Title: Sus scrofa XP_020926442.1 (1,4-alpha-glucan-branching enzyme)

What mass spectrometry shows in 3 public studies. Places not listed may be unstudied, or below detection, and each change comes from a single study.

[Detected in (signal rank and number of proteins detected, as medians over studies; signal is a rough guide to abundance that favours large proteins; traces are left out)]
- heart; #550 of 1300 (2 studies, 490 to 610)
- skeletal muscle (thigh); #930 of 1700 (1 study)
- skeletal muscle (upper arm); #1100 of 1600 (1 study)
- skeletal muscle; #1200 of 2100 (1 study)
- muscle satellite cells; #1600 of 2700 (1 study)

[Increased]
- satellite cells isolated from skeletal muscle of 3-day-old pigs and expanded in culture; differentiated vs proliferating, DMD: 3.2× (n=4)